VIT_09s0018g01940, Pyruvate dehydrogenase E1 component subunit alpha in Vitis vinifera [A5B2Z7]

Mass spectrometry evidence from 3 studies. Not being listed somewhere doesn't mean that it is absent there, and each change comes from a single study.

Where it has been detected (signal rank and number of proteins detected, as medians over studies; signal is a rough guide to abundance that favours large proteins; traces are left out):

• berry skin | #690 of 1000 (1 study)
• leaf | #1400 of 2900 (1 study)
• leaf (Vitis vinifera with Grapevine red blotch virus) | #1500 of 3000 (1 study)
• leaf petiole (Vitis vinifera with Grapevine red blotch virus) | #2200 of 4000 (1 study)
• leaf petiole | #2400 of 3900 (1 study)

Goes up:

• veraison vs pre-veraison [berry mesocarp of Niagara Rosada grapevine]: 2.5× (n=3)
• post-veraison vs pre-veraison [berry mesocarp of Niagara Rosada grapevine]: 3.3× (n=3)